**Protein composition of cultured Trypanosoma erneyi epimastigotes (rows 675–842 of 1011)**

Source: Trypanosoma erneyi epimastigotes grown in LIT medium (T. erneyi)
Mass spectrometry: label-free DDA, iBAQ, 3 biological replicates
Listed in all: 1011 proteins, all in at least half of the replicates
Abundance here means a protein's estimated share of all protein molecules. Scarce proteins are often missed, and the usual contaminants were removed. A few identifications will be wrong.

| symbol | accession | protein name | share (ppm) | seen in |
| --- | --- | --- | --- | --- |
| C3747_14g348 | Q6T427 | MP99 | 44 | 3/3 |
| TCDM_04495 | V5BQH8 | Choline/carnitine O-acetyltransferase | 44 | 3/3 |
| Tc00.1047053511865.60 | Q4D3Z8 | Fe2OG dioxygenase domain-containing protein | 44 | 3/3 |
| MOQ_003171 | K2N0M5 | Rab GDP dissociation inhibitor | 43 | 2/3 |
| Tc00.1047053506739.200 | Q4DRQ2 | Protein phosphatase 2C, putative | 43 | 3/3 |
| TCDM_02024 | V5BN78 | SUI1 domain-containing protein | 43 | 3/3 |
| TCDM_02955 | V5BPW1 | Syntaxin | 43 | 3/3 |
| TCDM_06571 | V5BBT5 | COP-coated vesicle membrane protein | 43 | 3/3 |
| Tc00.1047053511047.40 | Q4D0C0 | NADH-cytochrome b5 reductase | 43 | 2/3 |
| Tc00.1047053506933.20 | Q4DCB6 | Ribonucleoside-diphosphate reductase | 43 | 3/3 |
| TCDM_05171 | V5BJH0 | Inositol-1-monophosphatase | 42 | 3/3 |
| MOQ_009704 | K2MHM6 | Obg-like ATPase 1 | 42 | 3/3 |
| MOQ_006132 | K2N640 | 2,3-bisphosphoglycerate-independent phosphoglycerate mutase, putative | 41 | 3/3 |
| MOQ_004466 | K2N152 | Ubiquitin-activating enzyme e1, putative | 41 | 3/3 |
| MOQ_006544 | K2M3V7 | Guanine nucleotide-binding protein beta subunit-like protein | 41 | 3/3 |
| KYNU | Q4CYC0 | Kynureninase | 41 | 3/3 |
| Tc00.1047053509057.20 | Q4CNH7 | Importin subunit alpha | 41 | 3/3 |
| Tc00.1047053510353.10 | Q4CUM2 | Major vault protein | 41 | 3/3 |
| GMPR | Q4DFE7 | GMP reductase | 41 | 3/3 |
| TCDM_11574 | V5D050 | 6-phosphogluconolactonase | 40 | 3/3 |
| TCDM_08690 | V5BBP4 | Adenylosuccinate synthetase | 40 | 3/3 |
| MOQ_004963 | K2MVT4 | Prolyl-tRNA synthetase, putative,bifunctional aminoacyl-tRNA synthetase, putative | 40 | 3/3 |
| Tc00.1047053506401.220 | Q4E3S1 | Electron transfer flavoprotein-ubiquinone oxidoreductase, putative | 40 | 3/3 |
| Tc00.1047053504109.20 | Q4DR47 | Nucleoporin | 40 | 3/3 |
| MOQ_007781 | K2MS21 | Proteasome subunit alpha type | 40 | 2/3 |
| Tc00.1047053503687.40 | Q4CVB5 | 40 kDa cyclophilin, putative | 39 | 3/3 |
| tcrpn1-2 | Q9GV42 | Proteasome regulatory non-ATPase subunit 1-2 | 39 | 3/3 |
| Tc00.1047053509023.10 | Q4DRP5 | EF-hand domain-containing protein | 39 | 3/3 |
| Tc00.1047053510243.50 | Q4D818 | Adenylate kinase, putative | 39 | 2/3 |
| TCDM_01223 | V5BV76 | Eukaryotic translation initiation factor 3 subunit L | 39 | 3/3 |
| TCDM_08138 | V5BCV5 | Soluble N-ethylmaleimide sensitive factor (NSF) attachment protein | 39 | 3/3 |
| TCDM_04657 | V5BQ54 | Mitochondrial processing peptidase alpha subunit | 39 | 3/3 |
| Tc00.1047053509049.40 | Q4CTB4 | Prefoldin subunit | 38 | 3/3 |
| MOQ_008851 | K2MYJ9 | Prostaglandin E synthase 2 | 38 | 2/3 |
| Tc00.1047053507831.60 | Q4DI67 | Heat shock protein, putative | 38 | 3/3 |
| MOQ_008323 | K2MQL2 | MPN domain-containing protein | 38 | 2/3 |
| Tc00.1047053510407.90 | Q4D7D8 | Serine hydroxymethyltransferase | 37 | 3/3 |
| PEPM | Q8T8D9 | Phosphoenolpyruvate mutase | 37 | 3/3 |
| Tc00.1047053504069.90 | Q4DAV5 | Centromere/microtubule binding protein cbf5, putative | 37 | 3/3 |
| MOQ_003449 | K2NCV2 | CCR4-NOT transcription complex subunit 10 | 37 | 3/3 |
| Tc00.1047053507795.30 | Q4D092 | Putative GTP-binding protein | 37 | 3/3 |
| TCDM_02085 | V5BX24 | Phosphoglycerate kinase | 37 | 3/3 |
| TCDM_09808 | V5B955 | AB hydrolase-1 domain-containing protein | 37 | 3/3 |
| MOQ_007095 | K2NJR6 | Cysteine synthase, putative | 37 | 3/3 |
| MOQ_003517 | K2MBU8 | NADH dehydrogenase, putative | 37 | 3/3 |
| Tc00.1047053507031.120 | Q4DS97 | Methionine aminopeptidase | 36 | 2/3 |
| Tc00.1047053506337.70 | Q4DKY2 | 2-oxoglutarate dehydrogenase E1 component, putative | 36 | 3/3 |
| MOQ_004130 | K2NST5 | 2-oxoglutarate dehydrogenase subunit, putative | 36 | 3/3 |
| Tc00.1047053506583.30 | Q4CWR4 | Ubiquitin-like protein, putative | 36 | 2/3 |
| Tc00.1047053510293.30 | Q4CXN1 | Eukaryotic translation initiation factor 4E type 5 | 36 | 3/3 |
| TCDM_00265 | V5BC31 | Aspartyl aminopeptidase | 36 | 3/3 |
| Tc00.1047053504175.20 | Q4CXG7 | Vta1/callose synthase N-terminal domain-containing protein | 35 | 2/3 |
| Tc00.1047053508817.40 | Q4DKE7 | VPS37 C-terminal domain-containing protein | 35 | 3/3 |
| TCDM_05157 | V5AZD7 | Translation initiation factor | 35 | 3/3 |
| Tc00.1047053506789.280 | Q4DZW1 | Purine nucleoside phosphorylase | 35 | 2/3 |
| TCDM_07381 | V5AUU0 | Coatomer subunit beta | 34 | 3/3 |
| Tc00.1047053457251.10 | Q4CM68 | 3-oxo-5-alpha-steroid 4-dehydrogenase, putative | 34 | 3/3 |
| Tc00.1047053510215.10 | Q4CMU8 | NADH-dependent fumarate reductase, putative | 34 | 3/3 |
| TCDM_01672 | V5BYR2 | Polyadenylate-binding protein | 34 | 3/3 |
| Tc00.1047053508547.110 | Q4DRF5 | ATP-dependent DEAD/H RNA helicase, putative | 34 | 3/3 |
| TcAP | O15921 | DNA-(apurinic or apyrimidinic site) lyase | 34 | 3/3 |
| Tc00.1047053509065.124 | Q4DHE4 | U6 snRNA-associated Sm-like protein LSm5p | 34 | 2/3 |
| TCDM_00108 | V5BCU3 | Proteasome subunit beta type | 34 | 3/3 |
| Tc00.1047053511815.40 | Q4DJA1 | RESC1/2 CYTH-like domain-containing protein | 34 | 3/3 |
| TCDM_06208 | V5BCF5 | Fatty acyl CoA synthetase 2 | 33 | 3/3 |
| Tc00.1047053508355.150 | Q4E3B3 | Proteasome regulatory non-ATPase subunit 3, putative | 33 | 3/3 |
| Tc00.1047053511837.70 | Q4DC97 | Mitogen activated protein kinase, putative | 33 | 2/3 |
| Tc00.1047053508373.10 | V5BH92 | Glutamine dependent carbamoyl-phosphate synthase, putative | 33 | 3/3 |
| Tc00.1047053506559.200 | Q4E5B1 | Thioredoxin, putative | 33 | 3/3 |
| TCDM_03646 | V5BSS9 | Vacuolar ATP synthase subunit d | 33 | 2/3 |
| Tc00.1047053504105.150 | Q4DZ97 | Importin beta-1 subunit, putative | 32 | 3/3 |
| TCDM_06403 | V5AWP7 | Eukaryotic translation initiation factor | 32 | 3/3 |
| MOQ_006221 | K2N5R5 | Aminopeptidase, putative,metallo-peptidase, Clan MF, Family M17, putative | 32 | 3/3 |
| Tc00.1047053509879.40 | Q4CQW5 | Fumarate hydratase, putative | 32 | 3/3 |
| TCDM_04626 | V5BG04 | DNA topoisomerase IA | 32 | 3/3 |
| TCDM_04106 | V5BHI2 | Kinesin-like protein | 32 | 3/3 |
| Tc00.1047053504125.60 | Q4DFR8 | Kinesin-like protein | 32 | 3/3 |
| MOQ_004398 | K2MXC9 | Proteasome subunit beta type | 32 | 3/3 |
| MOQ_005333 | K2MYG4 | Proteasome subunit alpha type | 32 | 3/3 |
| MOQ_008195 | K2LZI1 | NAD(P)-binding domain-containing protein | 32 | 3/3 |
| TCDM_03710 | V5BSW0 | Nuclear lim interactor-interacting factor | 31 | 3/3 |
| MOQ_010257 | K2MUN9 | Tyrosyl or methionyl-tRNA synthetase, putative | 31 | 2/3 |
| TCDM_03201 | V5BU44 | Uncharacterized protein | 31 | 3/3 |
| TCDM_04757 | V5BK91 | Membrane-bound acid phosphatase 2 | 31 | 3/3 |
| TCDM_01202 | V5BQI6 | RNA-editing substrate-binding complex 6 protein domain-containing protein | 31 | 2/3 |
| Tc00.1047053511729.60 | Q4CVX7 | MORN repeat-containing protein 1 | 31 | 2/3 |
| Tc00.1047053506297.300 | Q4E0N9 | Eukaryotic release factor 3, putative | 31 | 3/3 |
| TCDM_08331 | V5BCE1 | ABC transporter | 30 | 3/3 |
| Tc00.1047053511469.100 | Q4DCI2 | 2-oxoisovalerate dehydrogenase beta subunit, mitochondrial, putative | 30 | 2/3 |
| TCDM_03754 | V5B2T8 | Heat shock protein | 30 | 3/3 |
| TCDM_06384 | V5BL63 | Dipeptidyl-peptidase | 30 | 3/3 |
| TCDM_04713 | V5DGS5 | Asparaginyl-tRNA synthetase | 30 | 3/3 |
| Tc00.1047053504427.250 | Q4DYM1 | Ubiquitin-activating enzyme E1, putative | 30 | 3/3 |
| Tc00.1047053510339.50 | Q4DA73 | Spermidine synthase, putative | 30 | 2/3 |
| Tc00.1047053506989.160 | Q4DW91 | Peroxisomal targeting signal type 2 receptor, putative | 30 | 3/3 |
| MOQ_000059 | K2NXB9 | RESC1/2 CYTH-like domain-containing protein | 30 | 3/3 |
| Tc00.1047053510187.480 | Q4E4A3 | Phosphomannomutase | 29 | 3/3 |
| Tc00.1047053508355.170 | Q4E3B1 | Uncharacterized protein | 29 | 2/3 |
| Tc00.1047053507825.40 | Q4CTW1 | Saposin B-type domain-containing protein | 29 | 2/3 |
| Tc00.1047053507629.20 | Q4CYE8 | Uncharacterized protein | 29 | 3/3 |
| MOQ_001007 | K2NHB5 | Post-transcriptional regulator MKT1 N-terminal domain-containing protein | 29 | 3/3 |
| Tc00.1047053507615.70 | Q4DN31 | Deoxyhypusine hydroxylase | 28 | 3/3 |
| MOQ_008468 | K2MKX4 | Dolicholphosphate-mannose synthase | 28 | 3/3 |
| Tc00.1047053509799.140 | Q4DII7 | L-2-hydroxyglutarate dehydrogenase, mitochondrial | 28 | 3/3 |
| PUF-6 | Q6UBE2 | Pumilio protein 6 | 28 | 2/3 |
| Tc00.1047053507211.40 | Q4CUG6 | Inosine-5-monophosphate dehydrogenase | 28 | 2/3 |
| Tc00.1047053508799.190 | Q4DZJ6 | RNA-binding protein | 28 | 3/3 |
| TCDM_02831 | V5BV57 | glucose-6-phosphate 1-epimerase | 28 | 2/3 |
| MOQ_005585 | K2NP39 | La RNA binding protein, putative | 27 | 3/3 |
| MOQ_005405 | K2M715 | Dynamin-like protein, putative | 27 | 3/3 |
| pyr4 | Q4D3W2 | Dihydroorotate dehydrogenase (fumarate) | 27 | 2/3 |
| Tc00.1047053508547.180 | Q4DRE9 | MPN domain-containing protein | 27 | 2/3 |
| TCDM_02932 | V5DLP7 | NADH dehydrogenase | 27 | 3/3 |
| Tc00.1047053511279.60 | Q4CZY1 | Glucosidase II subunit alpha | 27 | 3/3 |
| TCDM_03848 | V5B2K0 | Uncharacterized protein | 27 | 3/3 |
| pyr6-5 | O76139 | Orotidine 5'-phosphate decarboxylase | 27 | 3/3 |
| Tc00.1047053508625.130 | Q4DBR3 | Stress-inducible protein STI1-like, putative | 27 | 2/3 |
| MOQ_009629 | K2MWE0 | Translation initiation factor IF-2, putative | 27 | 3/3 |
| Tc00.1047053506591.20 | Q4D7U8 | U-box domain protein, putative | 27 | 3/3 |
| TCDM_00051 | V5BT82 | Ubiquinone biosynthesis O-methyltransferase, mitochondrial | 26 | 3/3 |
| Tc00.1047053506503.160 | Q4DRD0 | CYTH domain-containing protein | 26 | 3/3 |
| Tc00.1047053509607.70 | Q4DDT6 | Serine/threonine protein kinase, putative | 25 | 2/3 |
| Tc00.1047053509153.90 | Q27793 | Bifunctional dihydrofolate reductase-thymidylate synthase | 25 | 3/3 |
| MOQ_005811 | K2MTF7 | Glutamate dehydrogenase, putative | 25 | 3/3 |
| TCDM_11424 | V5B4V3 | C2 domain-containing protein | 25 | 3/3 |
| Tc00.1047053510889.80 | Q4E2P1 | Serine/threonine-protein phosphatase | 25 | 3/3 |
| TCDM_02411 | V5B6M0 | UTP-glucose-1-phosphate uridylyltransferase 2 | 25 | 3/3 |
| Tc00.1047053508271.10 | Q4CXE3 | Phenylalanyl-tRNA synthetase, putative | 24 | 3/3 |
| Tc00.1047053511211.20 | Q4DTP4 | Coatomer subunit gamma | 24 | 3/3 |
| Tc00.1047053508277.160 | Q4E0Y0 | Glutaminyl-tRNA synthetase, putative | 24 | 3/3 |
| Tcc1l8.5 | Q8T2Y6 | Putative hydroxyacylglutathione hydrolase | 24 | 2/3 |
| TCDM_00513 | V5BWY3 | Kinesin-like protein | 23 | 3/3 |
| Tc00.1047053507049.60 | Q4DPX8 | NAD(P)-dependent oxidoreductase, putative | 23 | 3/3 |
| Tc00.1047053510947.40 | Q4CU91 | Arginase, putative | 23 | 2/3 |
| TCDM_05235 | V5BJB5 | RNA helicase | 23 | 3/3 |
| MOQ_004168 | K2MY10 | Uncharacterized protein | 23 | 3/3 |
| MOQ_001857 | K2NF83 | Mitochondrial oligo U binding protein TBRGG1 | 23 | 2/3 |
| Tc00.1047053511589.10 | Q4DNS7 | ATP synthase, putative | 23 | 2/3 |
| Gpi | Q6RZY3 | Glucose-6-phosphate isomerase | 23 | 2/3 |
| TCDM_05424 | V5AYZ2 | Immunodominant antigen | 23 | 3/3 |
| Tc00.1047053508321.40 | Q4CYH6 | Tripartite attachment complex protein 102 | 23 | 3/3 |
| MOQ_010232 | K2MUT2 | Amidase domain-containing protein | 22 | 3/3 |
| Tc00.1047053509761.10 | Q4CP43 | FACT complex subunit | 22 | 3/3 |
| TCDM_11494 | V5D0H6 | Cell cycle sequence binding phosphoprotein (RBP33) | 22 | 2/3 |
| TCDM_06378 | V5BC30 | Leucine-rich repeat protein | 22 | 3/3 |
| Tc00.1047053511807.280 | Q4E1B7 | Uncharacterized protein | 22 | 3/3 |
| TCDM_09927 | V5BDA5 | Farnesyl pyrophosphate synthase | 22 | 2/3 |
| TCDM_07998 | V5B8V4 | Uncharacterized protein | 22 | 3/3 |
| TCDM_03132 | V5DL88 | MIF4G domain-containing protein | 22 | 3/3 |
| TCDM_04357 | V5BGW0 | Translation initiation factor | 22 | 3/3 |
| Tc00.1047053511825.220 | Q4DQ33 | Alanine--tRNA ligase | 22 | 3/3 |
| Tc00.1047053506773.20 | Q4DQG1 | RNA-binding protein | 21 | 3/3 |
| Tc00.1047053511711.110 | Q4D5S5 | DUF3456 domain-containing protein | 21 | 2/3 |
| Tc00.1047053507213.10 | Q4CZ68 | AAA+ ATPase domain-containing protein | 21 | 3/3 |
| TCDM_06074 | V5BHA6 | Ribulose-phosphate 3-epimerase | 21 | 2/3 |
| Tc00.1047053511049.40 | Q4CTR0 | Leucyl-tRNA synthetase, putative | 21 | 3/3 |
| Tc00.1047053509167.100 | Q4DQQ7 | Valyl-tRNA synthetase, putative | 21 | 3/3 |
| Tc00.1047053508919.140 | Q4DL69 | Eukaryotic translation initiation factor 3 subunit a | 21 | 2/3 |
| Tc00.1047053504075.10 | Q4CNG8 | RNA uridylyltransferase | 21 | 3/3 |
| TCDM_10920 | V5ALB6 | 1-acyl-sn-glycerol-3-phosphate acyltransferase | 21 | 2/3 |
| TOP2 | P30190 | DNA topoisomerase 2 | 20 | 3/3 |
| MOQ_001896 | K2NSC7 | dTDP-glucose 4,6-dehydratase, putative | 20 | 2/3 |
| TCDM_10708 | V5BBD7 | CCR4-NOT transcription complex subunit 11 | 20 | 3/3 |
| MOQ_000445 | K2NWA2 | Asparaginyl-tRNA synthetase, putative | 20 | 3/3 |
| Tc00.1047053508461.370 | Q4E4S2 | Uncharacterized protein | 20 | 2/3 |
| Tc00.1047053503849.60 | Q4D779 | NADH-dependent fumarate reductase, putative | 20 | 2/3 |
| Tc00.1047053508083.10 | Q4CRR1 | Present in the outer mitochondrial membrane proteome 10 | 19 | 3/3 |
| Tc00.1047053504057.40 | Q4DSF3 | NAD-dependent epimerase/dehydratase domain-containing protein | 19 | 3/3 |